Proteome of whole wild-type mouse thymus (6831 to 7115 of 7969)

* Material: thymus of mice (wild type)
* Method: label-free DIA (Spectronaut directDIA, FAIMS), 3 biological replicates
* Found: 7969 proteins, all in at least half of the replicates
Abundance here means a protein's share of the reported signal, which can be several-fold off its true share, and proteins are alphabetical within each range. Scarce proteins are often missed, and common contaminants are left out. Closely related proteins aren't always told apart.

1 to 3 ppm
* Abca9
* Abcb1b
* Ace
* Acot11
* Acvr1b
* Adat1
* Adcy6
* Afap1
* Agap1
* Aggf1
* Akr1b8
* Alg13
* Alms1
* Ankib1
* Ap5m1
* Apba1
* Apoc4
* Arhgap35
* Arhgef5
* Arl15
* Arl5c
* Arnt
* Arsk
* Atg16l2
* Atg2a
* Atp13a3
* Atp7a
* Atr
* Bahd1
* Bbx
* Bltp3b
* Bok
* Bola3
* Bora
* Brca1
* Btbd9
* Camsap2
* Cask
* Ccdc186
* Ccl21b/Ccl21c
* Ccnt2
* Ccny
* Cdk10
* Cep68
* Cep76
* Chek2
* Chfr
* Cib1
* Cir1
* Cldn3
* Cobl
* Coq10a
* Cradd
* Creld1
* Cryab
* Ctnnd2
* Ctsw
* Cxadr
* Cyp2d22
* Cyp2s1
* Dcun1d2
* Ddr1
* Ddx28
* Def8
* Dlg2
* Dnase1l3
* Dph6
* Dpy19l3
* Eeig2
* Epb41l4b
* Eps8
* Ero1b
* Evi5l
* Exoc6
* Ezh1
* F10
* Fam111a
* Fam117a
* Fam193b
* Fam234a
* Fbh1
* Fbxo11
* Fbxo5
* Fem1b
* Ferry3
* Fgd5
* Fkbp10
* Fmnl3
* Foxj2
* Fzr1
* Gfod2
* Gnb1l
* Golim4
* Gramd2b
* Grcc10
* Grn
* Gsdma
* Gsdme
* Gtpbp3
* H2-Oa
* Hacl1
* Heatr5a
* Heca
* Hemgn
* Hps3
* Hras
* Hvcn1
* Ifi207
* Ift80
* Ift81
* Igfbp5
* Il12rb1
* Ino80e
* Ip6k1
* Ipcef1
* Iqcb1
* Irak1
* Irf4
* Itgb5
* Jmy
* Kat14
* Kat2b
* Kdm4c
* Kif18a
* Kif18b
* Klhdc2
* Lcmt2
* Lime1
* Lpar6
* Lpl
* Lrg1
* Lrp10
* Lrr1
* Lrsam1
* Ltbp1
* Lto1
* Lyrm2
* Lysmd2
* Lyst
* Maco1
* Mafg
* Mapkapk5
* Mbl2
* Mdm1
* Mettl15
* Mgat5
* Mif4gd
* Mis18a
* Mnt
* Mocs1
* Mrc2
* Msln
* Mtg2
* Mtif2
* Mto1
* Mus81
* Narf
* Ndor1
* Notch2
* Nr2c1
* Nr2f6
* Obsl1
* Ogfod3
* Pacsin3
* Paip2
* Pard6b
* Pcgf6
* Pde1b
* Pde3b
* Pdf
* Pdgfrb
* Peak1
* Peli1
* Pex10
* Pex7
* Phf1
* Phf12
* Phka2
* Phkb
* Phkg2
* Phyhd1
* Piezo1
* Pik3r2
* Plin4
* Plpp6
* Polg2
* Polr3k
* Pphln1
* Ppm1l
* Ppp6r2
* Prkaa2
* Prorp
* Pusl1
* Pwwp2a
* Q3TEI4 – Uncharacterized protein C15orf39 homolog
* Q5EBG8 – Uncharacterized protein C1orf50 homolog
* Q9CR55 – UPF0547 protein C16orf87 homolog
* R3hcc1l
* Rabl2
* Ralgapa2
* Ramp1
* Rap1gap2
* Rassf1
* Rcc1l
* Resf1
* Rft1
* Rfx7
* Rnf115
* Rnf166
* Rnf168
* Rpain
* Sacs
* Scap
* Sdf4
* Sdhaf2
* Secisbp2
* Sestd1
* Sgk3
* Sharpin
* Ski
* Sla2
* Slc25a32
* Slc2a4
* Slc35b1
* Slc4a4
* Slc6a6
* Snrnp48
* Sntb1
* Specc1l
* Sqle
* Srd5a3
* Srf
* St3gal6
* Stk11ip
* Strada
* Sugp2
* Syne2
* Tada2b
* Taf10
* Tango6
* Tbc1d8
* Tceanc2
* Tgfbr1
* Tiam1
* Tlr9
* Tmem39b
* Tmem59
* Tor2a
* Tor4a
* Traf3
* Trim30d
* Trim35
* Trim41
* Trmt10a
* Ttc13
* Txk
* Tyw3
* Ubash3b
* Ugt1a6
* Upf3a
* Vcpkmt
* Vmp1
* Vps37c
* Wbp4
* Wdr47
* Wfikkn2
* Xiap
* Yipf5
* Zbtb14
* Zc3h7a
* Zcrb1
* Zfand1
* Zfand3
* Zfc3h1
* Zfp407
* Zfp644
* Zfyve16
* Zfyve21
* Zhx1
* Znf131
* Znf263
* Znf319
* Znf385a
* Znf710
* Znf746